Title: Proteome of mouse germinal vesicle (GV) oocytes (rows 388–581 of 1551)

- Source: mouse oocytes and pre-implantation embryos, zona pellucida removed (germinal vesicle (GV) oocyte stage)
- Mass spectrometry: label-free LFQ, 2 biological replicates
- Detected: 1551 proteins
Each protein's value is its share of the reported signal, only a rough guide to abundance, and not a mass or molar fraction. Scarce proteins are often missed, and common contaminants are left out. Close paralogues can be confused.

{"Rank": 388, "Symbol": "Tpd52", "Description": "Tumor protein D52", "Amount (ppm)": 200}
{"Rank": 389, "Symbol": "Ckap5", "Description": "Cytoskeleton-associated protein 5", "Amount (ppm)": 200}
{"Rank": 390, "Symbol": "Mat2b", "Description": "Methionine adenosyltransferase 2 subunit beta", "Amount (ppm)": 200}
{"Rank": 391, "Symbol": "Dlst", "Description": "Dihydrolipoyllysine-residue succinyltransferase component of 2-oxoglutarate dehydrogenase complex, mitochondrial", "Amount (ppm)": 200}
{"Rank": 392, "Symbol": "Atp1a1", "Description": "Sodium/potassium-transporting ATPase subunit alpha-1", "Amount (ppm)": 200}
{"Rank": 393, "Symbol": "Rps20", "Description": "Small ribosomal subunit protein uS10", "Amount (ppm)": 200}
{"Rank": 394, "Symbol": "Ahcy", "Description": "Adenosylhomocysteinase", "Amount (ppm)": 200}
{"Rank": 395, "Symbol": "Naca", "Description": "Nascent polypeptide-associated complex subunit alpha", "Amount (ppm)": 200}
{"Rank": 396, "Symbol": "Vma22", "Description": "Vacuolar ATPase assembly protein VMA22", "Amount (ppm)": 200}
{"Rank": 397, "Symbol": "Sec22b", "Description": "Vesicle-trafficking protein SEC22b", "Amount (ppm)": 200}
{"Rank": 398, "Symbol": "Vdac1", "Description": "Non-selective voltage-gated ion channel VDAC1", "Amount (ppm)": 200}
{"Rank": 399, "Symbol": "Slc25a15", "Description": "Mitochondrial ornithine transporter 1", "Amount (ppm)": 200}
{"Rank": 400, "Symbol": "Fdft1", "Description": "Squalene synthase", "Amount (ppm)": 200}
{"Rank": 401, "Symbol": "Psmd2", "Description": "26S proteasome non-ATPase regulatory subunit 2", "Amount (ppm)": 200}
{"Rank": 402, "Symbol": "Rab1b", "Description": "Ras-related protein Rab-1B", "Amount (ppm)": 190}
{"Rank": 403, "Symbol": "Psma5", "Description": "Proteasome subunit alpha type-5", "Amount (ppm)": 190}
{"Rank": 404, "Symbol": "Ybx3", "Description": "Y-box-binding protein 3", "Amount (ppm)": 190}
{"Rank": 405, "Symbol": "Hmgb2", "Description": "High mobility group protein B2", "Amount (ppm)": 190}
{"Rank": 406, "Symbol": "Galm", "Description": "Galactose mutarotase", "Amount (ppm)": 190}
{"Rank": 407, "Symbol": "Zp1", "Description": "Zona pellucida sperm-binding protein 1", "Amount (ppm)": 190}
{"Rank": 408, "Symbol": "Rps3a", "Description": "Small ribosomal subunit protein eS1", "Amount (ppm)": 190}
{"Rank": 409, "Symbol": "Hist1h2bp/H2bc12/H2bc3/…", "Description": "Histone H2B type 1-P", "Amount (ppm)": 190}
{"Rank": 410, "Symbol": "Pacsin2", "Description": "Protein kinase C and casein kinase substrate in neurons protein 2", "Amount (ppm)": 190}
{"Rank": 411, "Symbol": "Pgam1", "Description": "Phosphoglycerate mutase 1", "Amount (ppm)": 190}
{"Rank": 412, "Symbol": "Psma7", "Description": "Proteasome subunit alpha type-7", "Amount (ppm)": 190}
{"Rank": 413, "Symbol": "Cox5a", "Description": "Cytochrome c oxidase subunit 5A, mitochondrial", "Amount (ppm)": 190}
{"Rank": 414, "Symbol": "Tufm", "Description": "Elongation factor Tu, mitochondrial", "Amount (ppm)": 190}
{"Rank": 415, "Symbol": "Ptbp2", "Description": "Polypyrimidine tract-binding protein 2", "Amount (ppm)": 190}
{"Rank": 416, "Symbol": "Uso1", "Description": "General vesicular transport factor p115", "Amount (ppm)": 190}
{"Rank": 417, "Symbol": "Pcbp2", "Description": "Poly(rC)-binding protein 2", "Amount (ppm)": 190}
{"Rank": 418, "Symbol": "Fxr1", "Description": "RNA-binding protein FXR1", "Amount (ppm)": 190}
{"Rank": 419, "Symbol": "Ncl", "Description": "Nucleolin", "Amount (ppm)": 180}
{"Rank": 420, "Symbol": "Fbp1", "Description": "Fructose-1,6-bisphosphatase 1", "Amount (ppm)": 180}
{"Rank": 421, "Symbol": "Fkbp4", "Description": "Peptidyl-prolyl cis-trans isomerase FKBP4", "Amount (ppm)": 180}
{"Rank": 422, "Symbol": "Cnbp", "Description": "CCHC-type zinc finger nucleic acid binding protein", "Amount (ppm)": 180}
{"Rank": 423, "Symbol": "Ktn1", "Description": "Kinectin", "Amount (ppm)": 180}
{"Rank": 424, "Symbol": "Ubr4", "Description": "E3 ubiquitin-protein ligase UBR4", "Amount (ppm)": 180}
{"Rank": 425, "Symbol": "Cse1l", "Description": "Exportin-2", "Amount (ppm)": 180}
{"Rank": 426, "Symbol": "Gars1", "Description": "Glycine--tRNA ligase", "Amount (ppm)": 180}
{"Rank": 427, "Symbol": "Lrrc47", "Description": "Leucine-rich repeat-containing protein 47", "Amount (ppm)": 180}
{"Rank": 428, "Symbol": "Rad23b", "Description": "UV excision repair protein RAD23 homolog B", "Amount (ppm)": 180}
{"Rank": 429, "Symbol": "Vps35", "Description": "Vacuolar protein sorting-associated protein 35", "Amount (ppm)": 180}
{"Rank": 430, "Symbol": "Igf2bp3", "Description": "Insulin-like growth factor 2 mRNA-binding protein 3", "Amount (ppm)": 180}
{"Rank": 431, "Symbol": "Ppa1", "Description": "Inorganic pyrophosphatase", "Amount (ppm)": 180}
{"Rank": 432, "Symbol": "Rpl10a", "Description": "Large ribosomal subunit protein uL1", "Amount (ppm)": 180}
{"Rank": 433, "Symbol": "Lrpap1", "Description": "Alpha-2-macroglobulin receptor-associated protein", "Amount (ppm)": 170}
{"Rank": 434, "Symbol": "Snx3", "Description": "Sorting nexin-3", "Amount (ppm)": 170}
{"Rank": 435, "Symbol": "Iqgap1", "Description": "Ras GTPase-activating-like protein IQGAP1", "Amount (ppm)": 170}
{"Rank": 436, "Symbol": "Sub1", "Description": "Activated RNA polymerase II transcriptional coactivator p15", "Amount (ppm)": 170}
{"Rank": 437, "Symbol": "Psma3", "Description": "Proteasome subunit alpha type-3", "Amount (ppm)": 170}
{"Rank": 438, "Symbol": "Tigar", "Description": "Fructose-2,6-bisphosphatase TIGAR", "Amount (ppm)": 170}
{"Rank": 439, "Symbol": "Rpl23a", "Description": "Large ribosomal subunit protein uL23", "Amount (ppm)": 170}
{"Rank": 440, "Symbol": "Ranbp1", "Description": "Ran-specific GTPase-activating protein", "Amount (ppm)": 170}
{"Rank": 441, "Symbol": "Wdr82", "Description": "WD repeat-containing protein 82", "Amount (ppm)": 170}
{"Rank": 442, "Symbol": "Clic4", "Description": "Chloride intracellular channel protein 4", "Amount (ppm)": 170}
{"Rank": 443, "Symbol": "Myl12b/Myl9", "Description": "Myosin regulatory light chain 12B", "Amount (ppm)": 170}
{"Rank": 444, "Symbol": "Glrx3", "Description": "Glutaredoxin-3", "Amount (ppm)": 170}
{"Rank": 445, "Symbol": "Ctps1", "Description": "CTP synthase 1", "Amount (ppm)": 170}
{"Rank": 446, "Symbol": "Sypl1", "Description": "Synaptophysin-like protein 1", "Amount (ppm)": 170}
{"Rank": 447, "Symbol": "Eif4e3", "Description": "Eukaryotic translation initiation factor 4E type 3", "Amount (ppm)": 170}
{"Rank": 448, "Symbol": "Nexn", "Description": "Nexilin", "Amount (ppm)": 170}
{"Rank": 449, "Symbol": "Rpl22", "Description": "Large ribosomal subunit protein eL22", "Amount (ppm)": 170}
{"Rank": 450, "Symbol": "Atg5", "Description": "Autophagy protein 5", "Amount (ppm)": 170}
{"Rank": 451, "Symbol": "Tfam", "Description": "Transcription factor A, mitochondrial", "Amount (ppm)": 160}
{"Rank": 452, "Symbol": "Pdhb", "Description": "Pyruvate dehydrogenase E1 component subunit beta, mitochondrial", "Amount (ppm)": 160}
{"Rank": 453, "Symbol": "Cdk5", "Description": "Cyclin-dependent kinase 5", "Amount (ppm)": 160}
{"Rank": 454, "Symbol": "Chchd3", "Description": "MICOS complex subunit Mic19", "Amount (ppm)": 160}
{"Rank": 455, "Symbol": "Rpl14", "Description": "Large ribosomal subunit protein eL14", "Amount (ppm)": 160}
{"Rank": 456, "Symbol": "Hint1", "Description": "Adenosine 5'-monophosphoramidase HINT1", "Amount (ppm)": 160}
{"Rank": 457, "Symbol": "Hspa4l", "Description": "Heat shock 70 kDa protein 4L", "Amount (ppm)": 160}
{"Rank": 458, "Symbol": "Hadhb", "Description": "Trifunctional enzyme subunit beta, mitochondrial", "Amount (ppm)": 160}
{"Rank": 459, "Symbol": "Adk", "Description": "Adenosine kinase", "Amount (ppm)": 160}
{"Rank": 460, "Symbol": "Psma4", "Description": "Proteasome subunit alpha type-4", "Amount (ppm)": 160}
{"Rank": 461, "Symbol": "Copz1", "Description": "Coatomer subunit zeta-1", "Amount (ppm)": 160}
{"Rank": 462, "Symbol": "Iars1", "Description": "Isoleucine--tRNA ligase, cytoplasmic", "Amount (ppm)": 160}
{"Rank": 463, "Symbol": "Copg1", "Description": "Coatomer subunit gamma-1", "Amount (ppm)": 160}
{"Rank": 464, "Symbol": "Psmf1", "Description": "Proteasome inhibitor PI31 subunit", "Amount (ppm)": 160}
{"Rank": 465, "Symbol": "Hnrnpa3", "Description": "Heterogeneous nuclear ribonucleoprotein A3", "Amount (ppm)": 160}
{"Rank": 466, "Symbol": "Arcn1", "Description": "Coatomer subunit delta", "Amount (ppm)": 160}
{"Rank": 467, "Symbol": "Ube2n", "Description": "Ubiquitin-conjugating enzyme E2 N", "Amount (ppm)": 160}
{"Rank": 468, "Symbol": "Lamp1", "Description": "Lysosome-associated membrane glycoprotein 1", "Amount (ppm)": 160}
{"Rank": 469, "Symbol": "Etfb", "Description": "Electron transfer flavoprotein subunit beta", "Amount (ppm)": 150}
{"Rank": 470, "Symbol": "Pc", "Description": "Pyruvate carboxylase, mitochondrial", "Amount (ppm)": 150}
{"Rank": 471, "Symbol": "Vamp3/Vamp2", "Description": "Vesicle-associated membrane protein 3", "Amount (ppm)": 150}
{"Rank": 472, "Symbol": "Vbp1", "Description": "Prefoldin subunit 3", "Amount (ppm)": 150}
{"Rank": 473, "Symbol": "Slc25a4", "Description": "ADP/ATP translocase 1", "Amount (ppm)": 150}
{"Rank": 474, "Symbol": "Idh1", "Description": "Isocitrate dehydrogenase [NADP] cytoplasmic", "Amount (ppm)": 150}
{"Rank": 475, "Symbol": "Rplp2", "Description": "Large ribosomal subunit protein P2", "Amount (ppm)": 150}
{"Rank": 476, "Symbol": "Cyb5a", "Description": "Cytochrome b5", "Amount (ppm)": 150}
{"Rank": 477, "Symbol": "Atl1", "Description": "Atlastin-1", "Amount (ppm)": 150}
{"Rank": 478, "Symbol": "Dnajb6", "Description": "DnaJ homolog subfamily B member 6", "Amount (ppm)": 150}
{"Rank": 479, "Symbol": "Eif1ax/Eif1a", "Description": "Eukaryotic translation initiation factor 1A, X-chromosomal", "Amount (ppm)": 150}
{"Rank": 480, "Symbol": "Hnrnpa2b1", "Description": "Heterogeneous nuclear ribonucleoproteins A2/B1", "Amount (ppm)": 150}
{"Rank": 481, "Symbol": "Gbe1", "Description": "1,4-alpha-glucan-branching enzyme", "Amount (ppm)": 150}
{"Rank": 482, "Symbol": "Atp6v1c1", "Description": "V-type proton ATPase subunit C 1", "Amount (ppm)": 150}
{"Rank": 483, "Symbol": "Hdlbp", "Description": "Vigilin", "Amount (ppm)": 150}
{"Rank": 484, "Symbol": "Dcaf8", "Description": "DDB1- and CUL4-associated factor 8", "Amount (ppm)": 150}
{"Rank": 485, "Symbol": "Adh5", "Description": "Alcohol dehydrogenase class-3", "Amount (ppm)": 150}
{"Rank": 486, "Symbol": "Cap1", "Description": "Adenylyl cyclase-associated protein 1", "Amount (ppm)": 150}
{"Rank": 487, "Symbol": "Rhot1", "Description": "Mitochondrial Rho GTPase 1", "Amount (ppm)": 150}
{"Rank": 488, "Symbol": "Eif4g1", "Description": "Eukaryotic translation initiation factor 4 gamma 1", "Amount (ppm)": 150}
{"Rank": 489, "Symbol": "Diaph1", "Description": "Protein diaphanous homolog 1", "Amount (ppm)": 150}
{"Rank": 490, "Symbol": "Gys1", "Description": "Glycogen [starch] synthase, muscle", "Amount (ppm)": 150}
{"Rank": 491, "Symbol": "Usp5", "Description": "Ubiquitin carboxyl-terminal hydrolase 5", "Amount (ppm)": 150}
{"Rank": 492, "Symbol": "Arpc2", "Description": "Actin-related protein 2/3 complex subunit 2", "Amount (ppm)": 140}
{"Rank": 493, "Symbol": "Gnai3", "Description": "Guanine nucleotide-binding protein G(i) subunit alpha-3", "Amount (ppm)": 140}
{"Rank": 494, "Symbol": "Atp5f1c", "Description": "ATP synthase F(1) complex subunit gamma, mitochondrial", "Amount (ppm)": 140}
{"Rank": 495, "Symbol": "Vps29", "Description": "Vacuolar protein sorting-associated protein 29", "Amount (ppm)": 140}
{"Rank": 496, "Symbol": "Atp6v1g1", "Description": "V-type proton ATPase subunit G 1", "Amount (ppm)": 140}
{"Rank": 497, "Symbol": "Apoo", "Description": "MICOS complex subunit Mic26", "Amount (ppm)": 140}
{"Rank": 498, "Symbol": "Rpl27", "Description": "Large ribosomal subunit protein eL27", "Amount (ppm)": 140}
{"Rank": 499, "Symbol": "Fkbp2", "Description": "Peptidyl-prolyl cis-trans isomerase FKBP2", "Amount (ppm)": 140}
{"Rank": 500, "Symbol": "Rps26", "Description": "Small ribosomal subunit protein eS26", "Amount (ppm)": 140}
{"Rank": 501, "Symbol": "Naxe", "Description": "NAD(P)H-hydrate epimerase", "Amount (ppm)": 140}
{"Rank": 502, "Symbol": "Glmn", "Description": "Glomulin", "Amount (ppm)": 140}
{"Rank": 503, "Symbol": "Rps5", "Description": "Small ribosomal subunit protein uS7", "Amount (ppm)": 140}
{"Rank": 504, "Symbol": "Rbx1", "Description": "E3 ubiquitin-protein ligase RBX1", "Amount (ppm)": 130}
{"Rank": 505, "Symbol": "Lamb1", "Description": "Laminin subunit beta-1", "Amount (ppm)": 130}
{"Rank": 506, "Symbol": "Eif6", "Description": "Eukaryotic translation initiation factor 6", "Amount (ppm)": 130}
{"Rank": 507, "Symbol": "Igbp1", "Description": "Immunoglobulin-binding protein 1", "Amount (ppm)": 130}
{"Rank": 508, "Symbol": "Aldh4a1", "Description": "Delta-1-pyrroline-5-carboxylate dehydrogenase, mitochondrial", "Amount (ppm)": 130}
{"Rank": 509, "Symbol": "Mtco2", "Description": "Cytochrome c oxidase subunit 2", "Amount (ppm)": 130}
{"Rank": 510, "Symbol": "Sdha", "Description": "Succinate dehydrogenase [ubiquinone] flavoprotein subunit, mitochondrial", "Amount (ppm)": 130}
{"Rank": 511, "Symbol": "Cdo1", "Description": "Cysteine dioxygenase type 1", "Amount (ppm)": 130}
{"Rank": 512, "Symbol": "Rpe", "Description": "Ribulose-phosphate 3-epimerase", "Amount (ppm)": 130}
{"Rank": 513, "Symbol": "Aco1", "Description": "Cytoplasmic aconitate hydratase", "Amount (ppm)": 130}
{"Rank": 514, "Symbol": "Aspscr1", "Description": "Tether containing UBX domain for GLUT4", "Amount (ppm)": 130}
{"Rank": 515, "Symbol": "Arpc5l", "Description": "Actin-related protein 2/3 complex subunit 5-like protein", "Amount (ppm)": 130}
{"Rank": 516, "Symbol": "Eif3l", "Description": "Eukaryotic translation initiation factor 3 subunit L", "Amount (ppm)": 130}
{"Rank": 517, "Symbol": "Cpa1", "Description": "Carboxypeptidase A1", "Amount (ppm)": 130}
{"Rank": 518, "Symbol": "Phpt1", "Description": "14 kDa phosphohistidine phosphatase", "Amount (ppm)": 130}
{"Rank": 519, "Symbol": "Fam3c", "Description": "Protein FAM3C", "Amount (ppm)": 130}
{"Rank": 520, "Symbol": "Gmps", "Description": "GMP synthase [glutamine-hydrolyzing]", "Amount (ppm)": 130}
{"Rank": 521, "Symbol": "Uggt1", "Description": "UDP-glucose:glycoprotein glucosyltransferase 1", "Amount (ppm)": 120}
{"Rank": 522, "Symbol": "Psmb1", "Description": "Proteasome subunit beta type-1", "Amount (ppm)": 120}
{"Rank": 523, "Symbol": "Afdn", "Description": "Afadin", "Amount (ppm)": 120}
{"Rank": 524, "Symbol": "Rap1b", "Description": "Ras-related protein Rap-1b", "Amount (ppm)": 120}
{"Rank": 525, "Symbol": "Lrrc59", "Description": "Leucine-rich repeat-containing protein 59", "Amount (ppm)": 120}
{"Rank": 526, "Symbol": "Nlrp4e", "Description": "NACHT, LRR and PYD domains-containing protein 4E", "Amount (ppm)": 120}
{"Rank": 527, "Symbol": "Etfa", "Description": "Electron transfer flavoprotein subunit alpha, mitochondrial", "Amount (ppm)": 120}
{"Rank": 528, "Symbol": "H3c2/H3c1", "Description": "Histone H3.2", "Amount (ppm)": 120}
{"Rank": 529, "Symbol": "Vps26a", "Description": "Vacuolar protein sorting-associated protein 26A", "Amount (ppm)": 120}
{"Rank": 530, "Symbol": "Erp29", "Description": "Endoplasmic reticulum resident protein 29", "Amount (ppm)": 120}
{"Rank": 531, "Symbol": "Fam162a", "Description": "Protein FAM162A", "Amount (ppm)": 120}
{"Rank": 532, "Symbol": "Cdv3", "Description": "Protein CDV3", "Amount (ppm)": 120}
{"Rank": 533, "Symbol": "Lsm2", "Description": "U6 snRNA-associated Sm-like protein LSm2", "Amount (ppm)": 120}
{"Rank": 534, "Symbol": "Xpo7", "Description": "Exportin-7", "Amount (ppm)": 120}
{"Rank": 535, "Symbol": "Gcat", "Description": "2-amino-3-ketobutyrate coenzyme A ligase, mitochondrial", "Amount (ppm)": 120}
{"Rank": 536, "Symbol": "Atp6v1e1", "Description": "V-type proton ATPase subunit E 1", "Amount (ppm)": 120}
{"Rank": 537, "Symbol": "Xpo1", "Description": "Exportin-1", "Amount (ppm)": 120}
{"Rank": 538, "Symbol": "Uba2", "Description": "SUMO-activating enzyme subunit 2", "Amount (ppm)": 120}
{"Rank": 539, "Symbol": "Ppp1r7", "Description": "Protein phosphatase 1 regulatory subunit 7", "Amount (ppm)": 120}
{"Rank": 540, "Symbol": "Hnrnpa1", "Description": "Heterogeneous nuclear ribonucleoprotein A1", "Amount (ppm)": 120}
{"Rank": 541, "Symbol": "Rdh11", "Description": "Retinol dehydrogenase 11", "Amount (ppm)": 120}
{"Rank": 542, "Symbol": "Vat1", "Description": "Synaptic vesicle membrane protein VAT-1 homolog", "Amount (ppm)": 120}
{"Rank": 543, "Symbol": "Capza2", "Description": "F-actin-capping protein subunit alpha-2", "Amount (ppm)": 120}
{"Rank": 544, "Symbol": "Sh3bgrl3", "Description": "SH3 domain-binding glutamic acid-rich-like protein 3", "Amount (ppm)": 120}
{"Rank": 545, "Symbol": "Srm", "Description": "Spermidine synthase", "Amount (ppm)": 120}
{"Rank": 546, "Symbol": "Tuba1a", "Description": "Tubulin alpha-1A chain", "Amount (ppm)": 120}
{"Rank": 547, "Symbol": "Rps14", "Description": "Small ribosomal subunit protein uS11", "Amount (ppm)": 120}
{"Rank": 548, "Symbol": "Timm44", "Description": "Mitochondrial import inner membrane translocase subunit TIM44", "Amount (ppm)": 120}
{"Rank": 549, "Symbol": "Cope", "Description": "Coatomer subunit epsilon", "Amount (ppm)": 120}
{"Rank": 550, "Symbol": "Elavl2/Elavl4", "Description": "ELAV-like protein 2", "Amount (ppm)": 120}
{"Rank": 551, "Symbol": "Myo18a", "Description": "Unconventional myosin-XVIIIa", "Amount (ppm)": 120}
{"Rank": 552, "Symbol": "Psmb3", "Description": "Proteasome subunit beta type-3", "Amount (ppm)": 120}
{"Rank": 553, "Symbol": "Psmd11", "Description": "26S proteasome non-ATPase regulatory subunit 11", "Amount (ppm)": 110}
{"Rank": 554, "Symbol": "Actr2", "Description": "Actin-related protein 2", "Amount (ppm)": 110}
{"Rank": 555, "Symbol": "Glrx5", "Description": "Glutaredoxin-related protein 5, mitochondrial", "Amount (ppm)": 110}
{"Rank": 556, "Symbol": "Psmd3", "Description": "26S proteasome non-ATPase regulatory subunit 3", "Amount (ppm)": 110}
{"Rank": 557, "Symbol": "Stoml2", "Description": "Stomatin-like protein 2, mitochondrial", "Amount (ppm)": 110}
{"Rank": 558, "Symbol": "Cbr1", "Description": "Carbonyl reductase [NADPH] 1", "Amount (ppm)": 110}
{"Rank": 559, "Symbol": "Nme1", "Description": "Nucleoside diphosphate kinase A", "Amount (ppm)": 110}
{"Rank": 560, "Symbol": "Stat3", "Description": "Signal transducer and activator of transcription 3", "Amount (ppm)": 110}
{"Rank": 561, "Symbol": "Khdc1c/Khdc1a", "Description": "KH homology domain-containing protein 1C", "Amount (ppm)": 110}
{"Rank": 562, "Symbol": "Spr", "Description": "Sepiapterin reductase", "Amount (ppm)": 110}
{"Rank": 563, "Symbol": "Grhpr", "Description": "Glyoxylate reductase/hydroxypyruvate reductase", "Amount (ppm)": 110}
{"Rank": 564, "Symbol": "Caprin2", "Description": "Caprin-2", "Amount (ppm)": 110}
{"Rank": 565, "Symbol": "Oog1", "Description": "Oogenesin-1", "Amount (ppm)": 110}
{"Rank": 566, "Symbol": "Txnl1", "Description": "Thioredoxin-like protein 1", "Amount (ppm)": 110}
{"Rank": 567, "Symbol": "Usp7", "Description": "Ubiquitin carboxyl-terminal hydrolase 7", "Amount (ppm)": 110}
{"Rank": 568, "Symbol": "Lamtor1", "Description": "Ragulator complex protein LAMTOR1", "Amount (ppm)": 110}
{"Rank": 569, "Symbol": "Mtap", "Description": "S-methyl-5'-thioadenosine phosphorylase", "Amount (ppm)": 110}
{"Rank": 570, "Symbol": "Sec61b", "Description": "Protein transport protein Sec61 subunit beta", "Amount (ppm)": 110}
{"Rank": 571, "Symbol": "Pdha1", "Description": "Pyruvate dehydrogenase E1 component subunit alpha, somatic form, mitochondrial", "Amount (ppm)": 110}
{"Rank": 572, "Symbol": "Rpl5", "Description": "Large ribosomal subunit protein uL18", "Amount (ppm)": 110}
{"Rank": 573, "Symbol": "Hat1", "Description": "Histone acetyltransferase type B catalytic subunit", "Amount (ppm)": 110}
{"Rank": 574, "Symbol": "Ube2s", "Description": "Ubiquitin-conjugating enzyme E2 S", "Amount (ppm)": 110}
{"Rank": 575, "Symbol": "Pfn2", "Description": "Profilin-2", "Amount (ppm)": 110}
{"Rank": 576, "Symbol": "Rpl6", "Description": "Large ribosomal subunit protein eL6", "Amount (ppm)": 110}
{"Rank": 577, "Symbol": "Ppp2ca", "Description": "Serine/threonine-protein phosphatase 2A catalytic subunit alpha isoform", "Amount (ppm)": 110}
{"Rank": 578, "Symbol": "Sae1", "Description": "SUMO-activating enzyme subunit 1", "Amount (ppm)": 110}
{"Rank": 579, "Symbol": "Rpl18a", "Description": "Large ribosomal subunit protein eL20", "Amount (ppm)": 110}
{"Rank": 580, "Symbol": "Tsn", "Description": "Translin", "Amount (ppm)": 110}
{"Rank": 581, "Symbol": "Ipo9", "Description": "Importin-9", "Amount (ppm)": 110}